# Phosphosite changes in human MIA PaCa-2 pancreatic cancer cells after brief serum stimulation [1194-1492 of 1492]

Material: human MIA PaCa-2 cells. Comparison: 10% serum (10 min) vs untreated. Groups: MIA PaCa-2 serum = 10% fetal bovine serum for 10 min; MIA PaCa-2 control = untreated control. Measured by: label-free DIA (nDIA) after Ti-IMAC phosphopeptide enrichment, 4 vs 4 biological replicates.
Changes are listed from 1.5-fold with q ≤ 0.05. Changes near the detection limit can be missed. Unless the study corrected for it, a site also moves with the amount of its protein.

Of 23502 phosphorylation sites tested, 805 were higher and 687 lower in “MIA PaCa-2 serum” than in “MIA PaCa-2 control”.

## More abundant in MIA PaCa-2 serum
• MAP4 S636 [P27816]	1.9x, 4/4 agree, q=0.03
• DOCK1 T1637 [Q14185]	1.9x, 4/4 agree, q=0.03
• KMT2D S2726 [O14686]	1.9x, 4/4 agree, q=0.02
• TANC1 S1687 [Q9C0D5]	1.9x, 4/4 agree, q=0.01
• AP3D1 S658 [O14617]	1.9x, 4/4 agree, q=0.01
• ARAF T181 [P10398]	1.9x, 4/4 agree, q=0.02
• SYNC S325 [Q9H7C4]	1.9x, 4/4 agree, q=0.02
• VPS26B S304 [Q4G0F5]	1.9x, 4/4 agree, q=0.005
• AHNAK S4850 [Q09666]	1.9x, 4/4 agree, q=0.04
• RGS12 S172 [O14924]	1.9x, 4/4 agree, q=0.04
• PLCG1 S1233 [P19174]	1.9x, 4/4 agree, q=0.008
• MAPK3 Y204 [P27361]	1.9x, 4/4 agree, q=0.02
• RPS6KC1 S528 [Q96S38]	1.9x, 4/4 agree, q=0.01
• DOCK6 S40 [Q96HP0]	1.9x, 4/4 agree, q=0.02
• PHACTR4 S270 [Q8IZ21]	1.9x, 4/4 agree, q=0.01
• NF1 S2523 [P21359]	1.9x, 4/4 agree, q=0.03
• GBF1 T1338 [Q92538]	1.9x, 4/4 agree, q=0.02
• ALKBH5 S361 [Q6P6C2]	1.8x, 4/4 agree, q=0.004
• NAA80 S8 [Q93015]	1.8x, 4/4 agree, q=0.05
• TRMT1L S612 [Q7Z2T5]	1.8x, 4/4 agree, q=0.02
• TBC1D5 S541 [Q92609]	1.8x, 4/4 agree, q=0.004
• HPS4 S355 [Q9NQG7]	1.8x, 4/4 agree, q=0.02
• SLC9A1 S703 [P19634]	1.8x, 4/4 agree, q=0.003
• NAA30 S190 [Q147X3]	1.8x, 4/4 agree, q=0.02
• ITSN1 S978 [Q15811]	1.8x, 4/4 agree, q=0.01
• CUL4A S10 [Q13619]	1.8x, 4/4 agree, q=0.003
• LARP1 T303 [Q6PKG0]	1.8x, 4/4 agree, q=0.02
• CLIP1 S312 [P30622]	1.8x, 4/4 agree, q=0.03
• C2orf49 S193 [Q9BVC5]	1.8x, 4/4 agree, q=0.03
• CAMKK1 S52 [Q8N5S9]	1.8x, 4/4 agree, q=0.005
• NOLC1 S686 [Q14978]	1.8x, 4/4 agree, q=0.008
• KIF3A S687 [Q9Y496]	1.8x, 4/4 agree, q=0.03
• PPHLN1 S110 [Q8NEY8]	1.8x, 4/4 agree, q=0.006
• PUF60 T314 [Q9UHX1]	1.8x, 4/4 agree, q=0.03
• TSC2 T1462 [P49815]	1.8x, 4/4 agree, q=0.02
• SNX5 S22 [Q9Y5X3]	1.8x, 4/4 agree, q=0.04
• SRGAP1 S1029 [Q7Z6B7]	1.8x, 4/4 agree, q=0.008
• POM121C S370 [A8CG34]	1.8x, 4/4 agree, q=0.04
• ZNF280D S104 [Q6N043]	1.8x, 4/4 agree, q=0.03
• ARHGAP5 S1124 [Q13017]	1.8x, 4/4 agree, q=0.01
• ZMYND8 S425 [Q9ULU4]	1.8x, 4/4 agree, q=0.004
• AFAP1L2 S484 [Q8N4X5]	1.8x, 4/4 agree, q=0.03
• BCL9L S118 [Q86UU0]	1.8x, 4/4 agree, q=0.01
• SOCS6 S311 [O14544]	1.8x, 4/4 agree, q=0.02
• SOS1 S1134 [Q07889]	1.8x, 4/4 agree, q=0.02
• NFIL3 S353 [Q16649]	1.8x, 4/4 agree, q=0.02
• DMTN S105 [Q08495]	1.8x, 4/4 agree, q=0.02
• BORCS6 T196 [Q96GS4]	1.8x, 4/4 agree, q=0.02
• PHF14 S835 [O94880]	1.8x, 4/4 agree, q=0.005
• SSBP3 T360 [Q9BWW4]	1.8x, 4/4 agree, q=0.008
• ZNF106 S937 [Q9H2Y7]	1.8x, 4/4 agree, q=0.009
• MAST2 S1032 [Q6P0Q8]	1.8x, 4/4 agree, q=0.02
• LIN9 S309 [Q5TKA1]	1.8x, 4/4 agree, q=0.01
• KMT2D S2260 [O14686]	1.8x, 4/4 agree, q=0.02
• UCK1 S253 [Q9HA47]	1.8x, 4/4 agree, q=0.05
• MLLT6 S382 [P55198]	1.8x, 4/4 agree, q=0.05
• DAB2IP S995 [Q5VWQ8]	1.8x, 4/4 agree, q=0.01
• TRIO S2631 [O75962]	1.8x, 4/4 agree, q=0.005
• CCDC6 S351 [Q16204]	1.8x, 4/4 agree, q=0.03
• GPBP1 S381 [Q86WP2]	1.8x, 4/4 agree, q=0.04
• SLC20A1 S335 [Q8WUM9]	1.8x, 4/4 agree, q=0.01
• ZC3H11A S758 [O75152]	1.8x, 4/4 agree, q=0.002
• PARD3 S715 [Q8TEW0]	1.8x, 4/4 agree, q=0.01
• FAM171A1 S371 [Q5VUB5]	1.8x, 4/4 agree, q=0.008
• MAPK1 Y187 [P28482]	1.8x, 4/4 agree, q=0.02
• GPSM2 S483 [P81274]	1.8x, 4/4 agree, q=0.03
• SEPTIN10 S434 [Q9P0V9]	1.8x, 4/4 agree, q=0.01
• CEP170 S1407 [Q5SW79]	1.7x, 4/4 agree, q=0.04
• TRIM56 S469 [Q9BRZ2]	1.7x, 4/4 agree, q=0.04
• TRIM33 S644 [Q9UPN9]	1.7x, 4/4 agree, q=0.03
• KLC2 S615 [Q9H0B6]	1.7x, 4/4 agree, q=0.04
• MARK2 S409 [Q7KZI7]	1.7x, 4/4 agree, q=0.03
• MYCBP2 S3505 [O75592]	1.7x, 4/4 agree, q=0.005
• SUFU S346 [Q9UMX1]	1.7x, 4/4 agree, q=0.01
• KMT2D S3199 [O14686]	1.7x, 4/4 agree, q=0.03
• REPS1 S272 [Q96D71]	1.7x, 4/4 agree, q=0.005
• TNS2 S1003 [Q63HR2]	1.7x, 4/4 agree, q=0.007
• GEMIN2 S81 [O14893]	1.7x, 4/4 agree, q=0.03
• GBF1 S1785 [Q92538]	1.7x, 4/4 agree, q=0.02
• RNF8 S157 [O76064]	1.7x, 4/4 agree, q=0.03
• BCL9 S104 [O00512]	1.7x, 4/4 agree, q=0.006
• SALL2 S222 [Q9Y467]	1.7x, 4/4 agree, q=0.04
• AKAP12 S612 [Q02952]	1.7x, 4/4 agree, q=0.02
• VIM S39 [P08670]	1.7x, 4/4 agree, q=0.004
• ERF T526 [P50548]	1.7x, 4/4 agree, q=0.007
• ARHGAP29 S913 [Q52LW3]	1.7x, 4/4 agree, q=0.003
• KIF1C S990 [O43896]	1.7x, 4/4 agree, q=0.04
• NCK1 S85 [P16333]	1.7x, 4/4 agree, q=0.008
• NDRG1 S330 [Q92597]	1.7x, 4/4 agree, q=0.02
• CAMKK2 S495 [Q96RR4]	1.7x, 4/4 agree, q=0.03
• ARHGAP5 S590 [Q13017]	1.7x, 4/4 agree, q=0.05
• MLXIPL S614 [Q9NP71]	1.7x, 4/4 agree, q=0.02
• NUP98 T1070 [P52948]	1.7x, 4/4 agree, q=0.02
• IRS1 S270 [P35568]	1.7x, 4/4 agree, q=0.02
• ESYT2 S738 [A0FGR8]	1.7x, 4/4 agree, q=0.02
• NUP153 S516 [P49790]	1.7x, 4/4 agree, q=0.002
• ATG16L1 S287 [Q676U5]	1.7x, 4/4 agree, q=0.009
• PAK1 T212 [Q13153]	1.7x, 4/4 agree, q=0.04
• TRAPPC12 S184 [Q8WVT3]	1.7x, 4/4 agree, q=0.01
• TBXA2R S331 [P21731]	1.7x, 4/4 agree, q=0.02
• WDR62 T50 [O43379]	1.7x, 4/4 agree, q=0.02
• CBARP S133 [Q8N350]	1.7x, 4/4 agree, q=0.04
• PFKFB3 S461 [Q16875]	1.7x, 4/4 agree, q=0.01
• CIC S1514 [Q96RK0]	1.7x, 4/4 agree, q=0.02
• NDRG3 S331 [Q9UGV2]	1.7x, 4/4 agree, q=0.02
• RPLP2 S86 [P05387]	1.7x, 4/4 agree, q=0.01
• TAF15 S289 [Q92804]	1.7x, 4/4 agree, q=0.03
• RALGAPA2 S696 [Q2PPJ7]	1.7x, 4/4 agree, q=0.05
• RPS6KA1 S380 [Q15418]	1.7x, 4/4 agree, q=0.03
• TNKS1BP1 S1103 [Q9C0C2]	1.7x, 4/4 agree, q=0.01
• SORBS3 S606 [O60504]	1.7x, 4/4 agree, q=0.01
• CDC42BPA S1719 [Q5VT25]	1.7x, 4/4 agree, q=0.03
• DDX10 S831 [Q13206]	1.7x, 4/4 agree, q=0.01
• PPP2R5D S573 [Q14738]	1.7x, 4/4 agree, q=0.008
• TMEM94 S798 [Q12767]	1.7x, 4/4 agree, q=0.04
• SLC66A2 S110 [Q8N2U9]	1.7x, 4/4 agree, q=0.04
• CCAR2 S124 [Q8N163]	1.7x, 4/4 agree, q=0.003
• CCDC9 S202 [Q9Y3X0]	1.7x, 4/4 agree, q=0.03
• MAP3K7 S389 [O43318]	1.7x, 4/4 agree, q=0.01
• TMX1 S270 [Q9H3N1]	1.7x, 4/4 agree, q=0.01
• HYCC1 S321 [Q9BYI3]	1.7x, 4/4 agree, q=0.03
• SNTB2 S222 [Q13425]	1.6x, 4/4 agree, q=0.02
• MYCBP2 S3478 [O75592]	1.6x, 4/4 agree, q=0.04
• ADAR T601 [P55265]	1.6x, 4/4 agree, q=0.009
• PSMD11 S14 [O00231]	1.6x, 4/4 agree, q=0.01
• TNS3 S1149 [Q68CZ2]	1.6x, 4/4 agree, q=0.03
• PKP4 T1017 [Q99569]	1.6x, 4/4 agree, q=0.04
• MRTFB S66 [Q9ULH7]	1.6x, 4/4 agree, q=0.008
• ZFYVE16 S946 [Q7Z3T8]	1.6x, 4/4 agree, q=0.03
• EGFR T693 [P00533]	1.6x, 4/4 agree, q=0.02
• SLC20A2 S316 [Q08357]	1.6x, 4/4 agree, q=0.04
• FAM171A1 S422 [Q5VUB5]	1.6x, 4/4 agree, q=0.03
• LIMD1 S316 [Q9UGP4]	1.6x, 4/4 agree, q=0.007
• ATG2B S497 [Q96BY7]	1.6x, 4/4 agree, q=0.03
• TPR S2155 [P12270]	1.6x, 4/4 agree, q=0.003
• MARK3 S419 [P27448]	1.6x, 4/4 agree, q=0.005
• PEX1 S1209 [O43933]	1.6x, 4/4 agree, q=0.04
• PROSER2 S212 [Q86WR7]	1.6x, 4/4 agree, q=0.04
• BAIAP2 T340 [Q9UQB8]	1.6x, 4/4 agree, q=0.01
• AFDN S1721 [P55196]	1.6x, 4/4 agree, q=0.05
• SIK3 S626 [Q9Y2K2]	1.6x, 4/4 agree, q=0.01
• CTDP1 S839 [Q9Y5B0]	1.6x, 4/4 agree, q=0.02
• GIGYF1 S638 [O75420]	1.6x, 4/4 agree, q=0.02
• BCR S1264 [P11274]	1.6x, 4/4 agree, q=0.03
• RABEP1 S407 [Q15276]	1.6x, 4/4 agree, q=0.03
• ARAP3 T1348 [Q8WWN8]	1.6x, 4/4 agree, q=0.04
• RBM7 S204 [Q9Y580]	1.6x, 4/4 agree, q=0.02
• FOXK2 S428 [Q01167]	1.6x, 4/4 agree, q=0.04
• RBM17 S169 [Q96I25]	1.6x, 4/4 agree, q=0.004
• ZC3HAV1 S284 [Q7Z2W4]	1.6x, 4/4 agree, q=0.02
• PABIR1 S62 [Q96E09]	1.6x, 4/4 agree, q=0.03
• UBAP1 S146 [Q9NZ09]	1.6x, 4/4 agree, q=0.03
• FNBP1 S497 [Q96RU3]	1.6x, 4/4 agree, q=0.04
• CRACR2A S440 [Q9BSW2]	1.6x, 4/4 agree, q=0.04
• MARK2 S40 [Q7KZI7]	1.6x, 4/4 agree, q=0.02
• RPRD2 S614 [Q5VT52]	1.6x, 4/4 agree, q=0.005
• MAST2 S1337 [Q6P0Q8]	1.6x, 4/4 agree, q=0.05
• MAP3K2 S331 [Q9Y2U5]	1.6x, 4/4 agree, q=0.01
• ARHGEF11 S556 [O15085]	1.6x, 4/4 agree, q=0.01
• ASH1L S557 [Q9NR48]	1.6x, 4/4 agree, q=0.05
• RBM15B S562 [Q8NDT2]	1.6x, 4/4 agree, q=0.02
• IRS2 S577 [Q9Y4H2]	1.6x, 4/4 agree, q=0.02
• MARCKS S170 [P29966]	1.6x, 4/4 agree, q=0.01
• PACS2 S416 [Q86VP3]	1.6x, 4/4 agree, q=0.04
• RASSF8 T131 [Q8NHQ8]	1.6x, 4/4 agree, q=0.01
• DDX42 S754 [Q86XP3]	1.6x, 4/4 agree, q=0.01
• HRH1 S380 [P35367]	1.6x, 4/4 agree, q=0.02
• SLC20A2 S422 [Q08357]	1.6x, 4/4 agree, q=0.02
• GPATCH2L S447 [Q9NWQ4]	1.6x, 4/4 agree, q=0.03
• RRN3 S44 [Q9NYV6]	1.6x, 4/4 agree, q=0.005
• CCDC88A T1801 [Q3V6T2]	1.6x, 4/4 agree, q=0.02
• DIDO1 S1456 [Q9BTC0]	1.6x, 4/4 agree, q=0.005
• MPZL1 Y263 [O95297]	1.6x, 4/4 agree, q=0.008
• CAVIN1 S167 [Q6NZI2]	1.6x, 4/4 agree, q=0.02
• STXBP5 S759 [Q5T5C0]	1.6x, 4/4 agree, q=0.03
• TRRAP S2077 [Q9Y4A5]	1.6x, 4/4 agree, q=0.02
• DOCK1 S1743 [Q14185]	1.5x, 4/4 agree, q=0.01
• LATS1 S278 [O95835]	1.5x, 4/4 agree, q=0.02
• PIP4P1 S162 [Q86T03]	1.5x, 4/4 agree, q=0.02
• FAM83H S1003 [Q6ZRV2]	1.5x, 4/4 agree, q=0.01
• TRIM28 T541 [Q13263]	1.5x, 4/4 agree, q=0.03
• CTDSPL2 S104 [Q05D32]	1.5x, 4/4 agree, q=0.02
• PTK2 S843 [Q05397]	1.5x, 4/4 agree, q=0.04
• RAB11FIP5 S367 [Q9BXF6]	1.5x, 4/4 agree, q=0.02
• IRS2 S365 [Q9Y4H2]	1.5x, 4/4 agree, q=0.02
• SEC16A S1964 [O15027]	1.5x, 4/4 agree, q=0.02
• SRSF11 S207 [Q05519]	1.5x, 4/4 agree, q=0.02
• RRP1B S706 [Q14684]	1.5x, 4/4 agree, q=0.005
• PRKD3 S216 [O94806]	1.5x, 4/4 agree, q=0.03
• PRKD3 S213 [O94806]	1.5x, 4/4 agree, q=0.03
• PARN S557 [O95453]	1.5x, 4/4 agree, q=0.04
• TMEM201 S454 [Q5SNT2]	1.5x, 4/4 agree, q=0.04
• PTPN14 S432 [Q15678]	1.5x, 4/4 agree, q=0.04
• SRRM2 S2272 [Q9UQ35]	1.5x, 4/4 agree, q=0.01
• NELFE S131 [P18615]	1.5x, 4/4 agree, q=0.01
• WIZ S1012 [O95785]	1.5x, 4/4 agree, q=0.009
• WIZ S1017 [O95785]	1.5x, 4/4 agree, q=0.009
• UBR4 S362 [Q5T4S7]	1.5x, 4/4 agree, q=0.02
• PALLD S893 [Q8WX93]	1.5x, 4/4 agree, q=0.05
• PI4K2A S462 [Q9BTU6]	1.5x, 4/4 agree, q=0.02
• MYPN S684 [Q86TC9]	1.5x, 4/4 agree, q=0.02
• URI1 S372 [O94763]	1.5x, 4/4 agree, q=0.007
• VIM S47 [P08670]	1.5x, 4/4 agree, q=0.005
• ITGB1BP1 S41 [O14713]	1.5x, 4/4 agree, q=0.04
• DENND4A S1015 [Q7Z401]	1.5x, 4/4 agree, q=0.007
• STK10 T952 [O94804]	1.5x, 4/4 agree, q=0.03
• IRF2BP2 S240 [Q7Z5L9]	1.5x, 4/4 agree, q=0.03
• NAV1 S648 [Q8NEY1]	1.5x, 4/4 agree, q=0.02
• PTPN14 S642 [Q15678]	1.5x, 4/4 agree, q=0.03

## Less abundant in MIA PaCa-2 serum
• TRIP12 S997 [Q14669]	1.9x, 4/4 agree, q=0.01
• CRTC3 S62 [Q6UUV7]	1.9x, 4/4 agree, q=0.006
• PKP2 S329 [Q99959]	1.9x, 4/4 agree, q=0.008
• FNBP4 S18 [Q8N3X1]	1.9x, 4/4 agree, q=0.04
• ZC3H13 S64 [Q5T200]	1.9x, 4/4 agree, q=0.04
• TOR1AIP1 S135 [Q5JTV8]	1.9x, 4/4 agree, q=0.02
• CRTC3 S370 [Q6UUV7]	1.9x, 4/4 agree, q=0.007
• TSC22D4 S190 [Q9Y3Q8]	1.9x, 4/4 agree, q=0.04
• PHF21A S455 [Q96BD5]	1.9x, 4/4 agree, q=0.02
• MYO18A S72 [Q92614]	1.9x, 4/4 agree, q=0.009
• BAIAP2L1 S261 [Q9UHR4]	1.9x, 4/4 agree, q=0.004
• BAIAP2L1 T257 [Q9UHR4]	1.9x, 4/4 agree, q=0.004
• CAMSAP1 S431 [Q5T5Y3]	1.9x, 4/4 agree, q=0.04
• EPHA2 S892 [P29317]	1.8x, 4/4 agree, q=0.02
• MARK3 S469 [P27448]	1.8x, 4/4 agree, q=0.003
• FKBP15 S307 [Q5T1M5]	1.8x, 4/4 agree, q=0.03
• OSBPL11 S181 [Q9BXB4]	1.8x, 4/4 agree, q=0.001
• DAG1 T790 [Q14118]	1.8x, 4/4 agree, q=0.006
• PANK1 S215 [Q8TE04]	1.8x, 4/4 agree, q=0.03
• TNS3 S874 [Q68CZ2]	1.8x, 4/4 agree, q=0.02
• SRRM2 S1436 [Q9UQ35]	1.8x, 4/4 agree, q=0.02
• PWWP2B S60 [Q6NUJ5]	1.8x, 4/4 agree, q=0.05
• ATXN2L S339 [Q8WWM7]	1.8x, 4/4 agree, q=0.02
• LARP6 S409 [Q9BRS8]	1.8x, 4/4 agree, q=0.03
• TP53BP2 S458 [Q13625]	1.8x, 4/4 agree, q=0.04
• TMSB4X T34 [P62328]	1.8x, 4/4 agree, q=0.02
• EXOC7 S250 [Q9UPT5]	1.8x, 4/4 agree, q=0.01
• CEP170 S667 [Q5SW79]	1.8x, 4/4 agree, q=0.02
• C2CD5 T339 [Q86YS7]	1.8x, 4/4 agree, q=0.02
• PHF20 S488 [Q9BVI0]	1.8x, 4/4 agree, q=0.04
• SYTL2 S511 [Q9HCH5]	1.8x, 4/4 agree, q=0.02
• AHNAK S5400 [Q09666]	1.8x, 4/4 agree, q=0.05
• PTPN12 T569 [Q05209]	1.7x, 4/4 agree, q=0.04
• AHNAK2 S3482 [Q8IVF2]	1.7x, 4/4 agree, q=0.04
• AHNAK2 S1997 [Q8IVF2]	1.7x, 4/4 agree, q=0.04
• EIF4G1 S1092 [Q04637]	1.7x, 4/4 agree, q=0.01
• WWP2 S211 [O00308]	1.7x, 4/4 agree, q=0.01
• WFS1 S32 [O76024]	1.7x, 4/4 agree, q=0.02
• HTT S1199 [P42858]	1.7x, 4/4 agree, q=0.01
• ORC2 T226 [Q13416]	1.7x, 4/4 agree, q=0.02
• ERC1 S21 [Q8IUD2]	1.7x, 4/4 agree, q=0.01
• SRRM2 T2738 and/or S2740 [Q9UQ35]	1.7x, 4/4 agree, q=0.03
• USP6NL S642 [Q92738]	1.7x, 4/4 agree, q=0.03
• WIZ S1006 [O95785]	1.7x, 4/4 agree, q=0.03
• AGFG1 S181 [P52594]	1.7x, 4/4 agree, q=0.006
• INCENP S275 [Q9NQS7]	1.7x, 4/4 agree, q=0.05
• EIF4G1 S1077 [Q04637]	1.7x, 4/4 agree, q=0.01
• KIF20B S1740 [Q96Q89]	1.7x, 4/4 agree, q=0.05
• TRIM56 T442 [Q9BRZ2]	1.7x, 4/4 agree, q=0.03
• CEP170 S881 [Q5SW79]	1.7x, 4/4 agree, q=0.05
• DBNL T291 [Q9UJU6]	1.6x, 4/4 agree, q=0.03
• IRS1 S348 [P35568]	1.6x, 4/4 agree, q=0.03
• ANKRD17 S2045 [O75179]	1.6x, 4/4 agree, q=0.04
• RRP1B T728 [Q14684]	1.6x, 4/4 agree, q=0.02
• YTHDF2 S2 [Q9Y5A9]	1.6x, 4/4 agree, q=0.05
• ZDHHC8 S743 [Q9ULC8]	1.6x, 4/4 agree, q=0.05
• GTF3C1 S1068 [Q12789]	1.6x, 4/4 agree, q=0.02
• ZC3HAV1 S257 [Q7Z2W4]	1.6x, 4/4 agree, q=0.01
• MTCL1 S77 [Q9Y4B5]	1.6x, 4/4 agree, q=0.03
• EPB41L5 S517 [Q9HCM4]	1.6x, 4/4 agree, q=0.04
• EPN1 T470 [Q9Y6I3]	1.6x, 4/4 agree, q=0.04
• SLAIN2 S63 [Q9P270]	1.6x, 4/4 agree, q=0.03
• BET1 S50 [O15155]	1.6x, 4/4 agree, q=0.02
• ABCC2 S283 [Q92887]	1.6x, 4/4 agree, q=0.02
• RBM14 S520 [Q96PK6]	1.6x, 4/4 agree, q=0.05
• EPB41L2 S683 [O43491]	1.6x, 4/4 agree, q=0.05
• AKAP13 S2728 [Q12802]	1.6x, 4/4 agree, q=0.03
• SLCO4A1 S43 [Q96BD0]	1.6x, 4/4 agree, q=0.02
• SLC16A3 S436 [O15427]	1.6x, 4/4 agree, q=0.01
• FGD6 S721 [Q6ZV73]	1.6x, 4/4 agree, q=0.009
• GIGYF2 S236 [Q6Y7W6]	1.6x, 4/4 agree, q=0.02
• ATAT1 S315 [Q5SQI0]	1.6x, 4/4 agree, q=0.02
• GIGYF1 S137 [O75420]	1.6x, 4/4 agree, q=0.03
• PPP1R9B S192 [Q96SB3]	1.6x, 4/4 agree, q=0.05
• SRSF1 S201 [Q07955]	1.6x, 4/4 agree, q=0.03
• BCAR3 S375 [O75815]	1.6x, 4/4 agree, q=0.02
• GIGYF2 S139 [Q6Y7W6]	1.6x, 4/4 agree, q=0.05
• ZDHHC8 S627 [Q9ULC8]	1.6x, 4/4 agree, q=0.04
• EGFR S1166 [P00533]	1.6x, 4/4 agree, q=0.02
• PPFIBP1 S601 [Q86W92]	1.6x, 4/4 agree, q=0.02
• ZNF687 S271 [Q8N1G0]	1.6x, 4/4 agree, q=0.04
• RAB12 S21 [Q6IQ22]	1.6x, 4/4 agree, q=0.02
• MAST2 S900 [Q6P0Q8]	1.5x, 4/4 agree, q=0.02
• PPP1R14A S26 [Q96A00]	1.5x, 4/4 agree, q=0.04
• ASCC3 S2195 [Q8N3C0]	1.5x, 4/4 agree, q=0.04
• EGLN1 S125 [Q9GZT9]	1.5x, 4/4 agree, q=0.04
• CLASP1 S1091 [Q7Z460]	1.5x, 4/4 agree, q=0.02
• ABL1 S569 [P00519]	1.5x, 4/4 agree, q=0.05
• RAB11FIP5 S286 [Q9BXF6]	1.5x, 4/4 agree, q=0.05
• CLIP2 T177 [Q9UDT6]	1.5x, 4/4 agree, q=0.04